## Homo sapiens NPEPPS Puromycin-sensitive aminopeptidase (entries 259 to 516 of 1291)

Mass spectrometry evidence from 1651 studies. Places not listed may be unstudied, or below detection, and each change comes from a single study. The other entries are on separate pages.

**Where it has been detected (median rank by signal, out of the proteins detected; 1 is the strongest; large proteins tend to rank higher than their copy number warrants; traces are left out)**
HCC827 cells	#330 of 4500 (2 studies, 140 to 520)
melanoma	#420 of 7300 (3 studies, 340 to 1100)
coronary artery smooth muscle cells	#300 of 3600 (2 studies)
prefrontal cortex	#200 of 1600 (3 studies, 60 to 270)
cerebellum	#310 of 3700 (5 studies, 100 to 500)
NB1 cells	#460 of 8300 (2 studies, 310 to 600)
high-grade glioma	#290 of 3500 (2 studies, 260 to 330)
exocrine pancreas parenchyma	#250 of 2500 (1 study)
LNCaP AI cells	#410 of 6700 (1 study)
honeycomb cyst airway	#300 of 3500 (1 study)
HepAD38 cells	#340 of 4400 (1 study)
myoblasts (Homo sapiens with Zika virus)	#290 of 3300 (1 study)
telencephalic organoids	#390 of 5900 (1 study)
type 2 skeletal muscle fibers	#220 of 1900 (1 study)
SaOS-2 cells	#370 of 5400 (2 studies, 140 to 600)
DU145 cells	#400 of 6200 (2 studies, 400 to 410)
LX-2 cells	#440 of 7300 (2 studies, 360 to 520)
HT-29 cells	#430 of 7100 (6 studies, 350 to 2500)
trophectoderm-like cells	#480 of 8600 (1 study)
LNCaP cells	#360 of 5000 (8 studies, middle half 240 to 480)
KCNR cells	#480 of 8700 (1 study)
temporal lobe	#320 of 3800 (1 study)
amygdala	#210 of 1700 (1 study)
SH-SY5Y cells	#440 of 7100 (15 studies, middle half 260 to 490)
JSQ-3 cells	#300 of 3300 (1 study)
SW480 and SW620 cells	#310 of 3700 (1 study)
SD-1 cells	#390 of 5700 (1 study)
BJ-5ta cells	#420 of 6400 (1 study)
T-REx-293 cells	#440 of 7100 (2 studies, 240 to 640)
SiHa cells (Homo sapiens with Human papillomavirus type 16)	#330 of 3900 (1 study)
U2OS cells	#390 of 5400 (17 studies, middle half 260 to 750)
cartilage chondrocytes	#290 of 3100 (1 study)
H4 neuroglioma cells	#310 of 3500 (1 study)
occipital cortex	#330 of 3800 (1 study)
paraganglioma	#310 of 3500 (1 study)
MDA-MB-468 cells	#420 of 6200 (4 studies, 210 to 740)
muscle-tendon tissue	#300 of 3000 (1 study)
iPSC-derived cardiac cells	#450 of 6800 (1 study)
brain parenchyma	#130 of 570 (1 study)
pancreatic β-like cell spheroids	#260 of 2400 (1 study)
Huh7 cells (Homo sapiens with MERS coronavirus)	#450 of 6900 (1 study)
soleus muscle	#370 of 4700 (2 studies, 240 to 510)
EGI-1 cells	#420 of 5800 (1 study)
HAP1 cells	#460 of 7100 (11 studies, middle half 250 to 570)
LNCaP-abl cells	#240 of 1900 (1 study)
adrenal medulla	#270 of 2400 (1 study)
Ramos cells	#370 of 4500 (5 studies, 240 to 620)
type 1 skeletal muscle fibers	#240 of 1900 (1 study)
RT-112 cells	#280 of 2600 (2 studies, 200 to 360)
mesenchymal stem cells	#440 of 6300 (3 studies, 250 to 620)
H226 cells	#320 of 3100 (1 study)
small airway	#290 of 2600 (1 study)
HEK293A cells	#370 of 4400 (1 study)
brown adipocytes	#310 of 3100 (1 study)
spinal cord	#160 of 820 (1 study)
cerebellar cortex	#190 of 1100 (2 studies)
prostate tumor orthograft (Homo sapiens with Mus musculus)	#310 of 3000 (1 study)
3D bone model	#330 of 3300 (1 study)
CaOV3 cells	#400 of 5000 (1 study)
tubulointerstitium	#200 of 1300 (1 study)
pancreatic stellate cells	#300 of 2800 (2 studies, 130 to 470)
infrarenal aorta	#280 of 2300 (1 study)
NCI-H292 cells	#260 of 2000 (1 study)
skeletal muscle fibers	#260 of 2200 (7 studies, 150 to 640)
EOL-1 cells	#440 of 5900 (1 study)
Ewing sarcoma cells	#490 of 7300 (1 study)
HPNE cells	#400 of 4900 (1 study)
epithelial cells	#310 of 2900 (1 study)
glioblastoma cells	#350 of 3600 (7 studies, 140 to 430)
brain microvascular endothelial cells	#400 of 4900 (5 studies, 280 to 870)
cultured breast cell line	#480 of 6900 (1 study)
Caco-2 cells	#400 of 4900 (6 studies, 230 to 860)
Ishikawa cells	#420 of 5400 (2 studies, 210 to 640)
blood platelets	#290 of 2600 (4 studies, 240 to 540)
NCI-H660 cells	#560 of 9500 (1 study)
adrenal gland	#460 of 6300 (3 studies, 320 to 830)
HUVEC-CS cells	#450 of 5900 (1 study)
CHP-212 cells	#250 of 1900 (1 study)
MKN cells	#280 of 2200 (1 study)
LM2 cells	#500 of 7400 (1 study)
KBM-7 cells	#510 of 7500 (1 study)
cortical neurons	#270 of 2200 (1 study)
SW1710 cells	#300 of 2500 (1 study)
right ventricle myocardium	#300 of 2600 (1 study)
NCH82 cells	#300 of 2600 (1 study)
colon mucosa	#360 of 3700 (4 studies, 290 to 400)
HEK293 cells	#420 of 5100 (50 studies, middle half 280 to 590)
NB4 cells	#410 of 4900 (2 studies, 240 to 590)
gastric cancer cell lines	#510 of 7500 (1 study)
craniopharyngioma	#360 of 3600 (1 study)
PL-21 cells	#450 of 5700 (1 study)
H4 cells	#420 of 5100 (1 study)
neutrophils	#330 of 3100 (4 studies, 230 to 430)
left ventricle	#420 of 5000 (5 studies, 300 to 930)
platelets	#330 of 3100 (7 studies, 140 to 560)
patient-derived tumoroids	#490 of 6600 (1 study)
Flp-In 293 cells	#520 of 7700 (1 study)
2-cell embryo	#470 of 6100 (1 study)
articular chondrocytes	#510 of 7200 (1 study)
hepatocyte-like cells	#340 of 3300 (1 study)
Panc-1 cells	#460 of 5900 (7 studies, 220 to 780)
A2780 cells	#520 of 7300 (3 studies, 490 to 540)
proximal tubular epithelial cells	#480 of 6400 (1 study)
HEL92.1.7 cells	#460 of 5800 (1 study)
gingival crevicular fluid (Homo sapiens with microbial community)	#300 of 2500 (1 study)
sperm	#350 of 3300 (8 studies, middle half 320 to 420)
U-87 MG cells	#440 of 5200 (4 studies, 370 to 840)
subplate	#180 of 830 (1 study)
MEG-01 cells	#520 of 7300 (2 studies, 290 to 760)
HEK293 Flp-In cells	#560 of 8400 (1 study)
A431/CCKBR cells	#360 of 3500 (1 study)
low-grade serous ovarian carcinoma cell lines	#450 of 5500 (1 study)
colon submucosa/wall	#340 of 3000 (1 study)
SUM159PT cells	#460 of 5600 (5 studies, 120 to 1100)
air-liquid interface bronchial epithelial cultures (Homo sapiens with Rhinovirus C)	#270 of 1900 (1 study)
cerebellar white matter	#180 of 890 (1 study)
LUHMES cells	#420 of 4700 (2 studies, 260 to 590)
motor cortex	#340 of 3000 (1 study)
uterine fluid	#300 of 2400 (1 study)
neural stem cell spheroids	#320 of 2600 (1 study)
pancreatic cancer cell lines	#370 of 3500 (1 study)
RS4;11 cells	#480 of 5800 (1 study)
MDA-MB-231 cells	#410 of 4300 (39 studies, middle half 260 to 640)
meningioma	#250 of 1600 (2 studies, 130 to 370)
metastatic pancreatic ductal adenocarcinoma tumor	#520 of 7000 (1 study)
medial ganglionic eminence	#170 of 760 (1 study)
striatum	#180 of 840 (1 study)
A549 cells (Homo sapiens with Human adenovirus C serotype 5)	#470 of 5600 (1 study)
BJ fibroblasts	#320 of 2500 (1 study)
germinal vesicle oocytes	#490 of 6000 (1 study)
NCI-H1975 cells	#470 of 5500 (2 studies, 140 to 800)
SNU-387 cells	#510 of 6300 (2 studies, 410 to 610)
HUVEC	#500 of 6000 (7 studies, 290 to 820)
iPSC-derived astrocytes	#530 of 6800 (4 studies, 410 to 730)
adipocytes	#390 of 3700 (2 studies, 230 to 560)
U251 cells	#480 of 5400 (3 studies, 180 to 520)
neural stem cells	#590 of 8400 (2 studies, 400 to 780)
brain capillary	#130 of 390 (1 study)
ME-1 cells	#490 of 5800 (1 study)
dorsal subventricular zone	#180 of 770 (1 study)
kidney endothelial cells	#600 of 8500 (1 study)
intrahepatic cholangiocarcinoma cell lines	#340 of 2700 (1 study)
jejunal enteroids	#530 of 6700 (1 study)
BT-20 cells	#510 of 6000 (2 studies, 500 to 510)
intestinal organoid monolayers (Homo sapiens with microbial community)	#520 of 6300 (1 study)
cerebral thrombus	#150 of 530 (1 study)
brain organoids (Homo sapiens with Oropouche virus)	#470 of 5200 (1 study)
H1688 cells	#310 of 2200 (1 study)
SK-N-BE(2) cells	#530 of 6600 (2 studies, 520 to 550)
pancreatic islets	#450 of 4700 (3 studies, 240 to 760)
AC16 cells (Homo sapiens with Severe acute respiratory syndrome coronavirus 2)	#440 of 4400 (1 study)
granulosa cells	#420 of 4000 (4 studies, 270 to 570)
iPSC-derived microglia	#460 of 4800 (4 studies, 290 to 580)
H1792 cells	#360 of 2900 (1 study)
pancreatic tumor	#600 of 8200 (2 studies, 510 to 690)
BEAS-2B cells	#330 of 2500 (3 studies, 260 to 1000)
blood neutrophils	#410 of 3800 (9 studies, middle half 270 to 600)
iPSC-derived cardiomyocytes	#450 of 4600 (8 studies, middle half 340 to 680)
naive T cells	#490 of 5400 (1 study)
HepG2 cells	#510 of 5800 (21 studies, middle half 240 to 560)
Kasumi-1 cells	#450 of 4500 (3 studies, 150 to 490)
LGG275 astrocytoma cells	#490 of 5300 (1 study)
1321N1 cells	#700 of 11000 (1 study)
KG-1a cells	#520 of 6000 (1 study)
nasal secretions	#250 of 1400 (1 study)
MCF10A cells	#460 of 4500 (10 studies, middle half 370 to 890)
cortical plate	#340 of 2600 (1 study)
HaCaT cells (Homo sapiens with Human alphaherpesvirus 1)	#520 of 5800 (1 study)
cerebral arteries	#140 of 430 (1 study)
AsPC-1 cells	#430 of 4000 (3 studies, 290 to 450)
HEK293T cells (Homo sapiens with Severe acute respiratory syndrome coronavirus 2)	#490 of 5200 (1 study)
lung endothelial cells	#630 of 8500 (1 study)
white matter	#300 of 2000 (6 studies, 130 to 560)
WM239A cells	#580 of 7200 (1 study)
Purkinje cells	#400 of 3400 (1 study)
SUIT-2 cells	#340 of 2500 (1 study)
H292 cells	#280 of 1700 (1 study)
cervix	#150 of 460 (1 study)
endothelial colony forming cells	#630 of 8300 (1 study)
JHOC-5 cells	#570 of 6900 (2 studies, 340 to 800)
breast	#350 of 2600 (3 studies, 310 to 630)
JeKo-1 cells	#510 of 5500 (1 study)
podocytes	#360 of 2700 (2 studies, 260 to 450)
IMR-90 cells	#600 of 7500 (1 study)
SKM-1 cells	#540 of 6000 (1 study)
HBEC3-KT cells	#470 of 4600 (1 study)
SU.86.86 cells	#620 of 7900 (1 study)
anus	#350 of 2600 (1 study)
embryonic stem cells	#590 of 7100 (6 studies, 160 to 1100)
Flp-In T-REx 293 cells	#640 of 8300 (1 study)
maternal-fetal contact region	#240 of 1200 (1 study)
IGROV1 cells	#500 of 5200 (1 study)
HFF-1 cells	#480 of 4700 (4 studies, 370 to 620)
A549-ACE2 cells (Homo sapiens with Severe acute respiratory syndrome-related coronavirus)	#530 of 5700 (1 study)
MM.1S cells	#520 of 5400 (7 studies, 170 to 800)
double-positive cells	#540 of 5800 (1 study)
heart left ventricle	#390 of 3100 (5 studies, 260 to 1100)
triple-negative breast cancer cells	#340 of 2300 (1 study)
tumor pericytes	#530 of 5600 (1 study)
skin fibroblasts	#450 of 4100 (9 studies, middle half 320 to 750)
neural progenitor cells	#450 of 4000 (6 studies, 140 to 940)
CD34+ hematopoietic stem/progenitor cells	#600 of 7000 (1 study)
RPE1 cells	#390 of 3000 (5 studies, 160 to 490)
cardiac endothelial cells	#660 of 8400 (1 study)
endometrium	#450 of 4000 (1 study)
pluripotent stem cells	#540 of 5600 (1 study)
SK-N-BE(2) cells (Homo sapiens with Human alphaherpesvirus 3)	#540 of 5600 (1 study)
bone marrow stromal cells	#380 of 2800 (2 studies, 370 to 390)
microglia	#610 of 7200 (1 study)
A431 cells	#570 of 6200 (4 studies, 330 to 1600)
OE33 cells	#490 of 4600 (2 studies, 450 to 530)
liver endothelial cells	#670 of 8400 (1 study)
Huh7 xenograft tumor (Homo sapiens with Mus musculus)	#480 of 4400 (1 study)
Huh1 cells	#560 of 5900 (2 studies, 340 to 770)
SK-OV-3 cells	#480 of 4400 (4 studies, 280 to 780)
teratoma	#430 of 3400 (1 study)
dermal interstitial fluid	#260 of 1300 (1 study)
prostate tumor xenograft	#280 of 1500 (1 study)
SCaBER cells	#540 of 5400 (1 study)
memory T cells	#540 of 5500 (1 study)
retina	#470 of 4100 (2 studies, 160 to 770)
liver sinusoidal endothelial cells	#610 of 6800 (1 study)
bone marrow stromal stem cells	#450 of 3700 (1 study)
colorectal cancer organoids	#500 of 4600 (4 studies, 190 to 710)
skin	#400 of 2900 (11 studies, middle half 230 to 640)
gingival fibroblasts (Homo sapiens with Human alphaherpesvirus 1)	#530 of 5200 (1 study)
A375 cells	#560 of 5800 (15 studies, middle half 460 to 710)
lateral ganglionic eminence	#210 of 770 (1 study)
astrocytes (Homo sapiens with Severe acute respiratory syndrome coronavirus 2)	#560 of 5600 (1 study)
neurons	#560 of 5800 (1 study)
RCC4 cells	#600 of 6300 (1 study)
KG-1 cells	#580 of 6000 (1 study)
aortic endothelial cells	#590 of 6100 (2 studies, 420 to 760)
Huh7 cells (Homo sapiens with Severe acute respiratory syndrome coronavirus 2)	#580 of 5900 (2 studies)
AGS cells	#550 of 5300 (3 studies, 400 to 720)
pancreas	#450 of 3600 (6 studies, 390 to 850)
anterior lens capsule	#560 of 5500 (1 study)
peripheral blood leukocytes	#480 of 4100 (1 study)
iPSC-derived midbrain progenitor cells	#620 of 6700 (1 study)
brainstem organoids	#420 of 3000 (1 study)
KYSE-270 cells	#700 of 8300 (1 study)
tear fluid	#370 of 2400 (7 studies, 120 to 540)
QH cells	#460 of 3500 (1 study)
SIG-M5 cells	#590 of 5800 (1 study)
skeletal muscle myotubes	#450 of 3400 (2 studies, 160 to 740)
conventional CD4+ T cells	#420 of 3000 (1 study)
ChiPS4 cells	#480 of 3900 (1 study)
blood outgrowth endothelial cells	#710 of 8300 (1 study)
Huh7 cells	#650 of 7000 (12 studies, middle half 510 to 1000)
epithelium overlying fibroblastic foci	#390 of 2500 (1 study)
dermal fibroblasts	#570 of 5300 (10 studies, middle half 420 to 1000)
kidney cortex	#440 of 3100 (3 studies, 360 to 490)
limbal epithelial stem cells	#500 of 4100 (1 study)
KMS-34 cells	#540 of 4700 (1 study)
fibroblasts	#600 of 5700 (6 studies, 280 to 1200)
occipital artery	#510 of 4200 (1 study)
induced regulatory T cells	#470 of 3500 (1 study)
KGN cells	#500 of 4100 (3 studies, 260 to 570)